Cer 17:0;O2/26:0

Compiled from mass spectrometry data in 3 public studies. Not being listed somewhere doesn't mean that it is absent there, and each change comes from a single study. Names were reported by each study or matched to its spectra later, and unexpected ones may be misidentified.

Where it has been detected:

ear skin (Mus musculus) — 2 studies
whole body (Haemonchus contortus) — 1 study
feces (Mus musculus) — 1 study

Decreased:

Spade vs wild type at 4 weeks [ear skin of mice at 4 weeks of age]: 7.9× (n=3)
Spade vs wild type at 8 weeks [ear skin of mice at 8 weeks of age]: 9.6× (n=4)
Spade vs wild type at 10 weeks [ear skin of mice at 10 weeks of age]: 20× (n=3)